## Mycolicibacterium smegmatis groES, Co-chaperonin GroES

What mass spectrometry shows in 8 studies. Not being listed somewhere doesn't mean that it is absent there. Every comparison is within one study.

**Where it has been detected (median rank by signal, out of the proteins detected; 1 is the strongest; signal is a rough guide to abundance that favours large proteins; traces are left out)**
cultured cells	#13 of 2800 (7 studies, 2 to 410)

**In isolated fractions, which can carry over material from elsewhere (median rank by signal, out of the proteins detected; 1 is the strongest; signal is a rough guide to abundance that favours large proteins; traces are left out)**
cultured cells, soluble fraction	#69 of 1600 (1 study)
cultured cells, ribosomes	#200 of 3100 (1 study)

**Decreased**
riboflavin supplementation vs none [Mycolicibacterium smegmatis wild-type cells grown to mid-log phase in 7H9 medium]: 1.6x (n=3)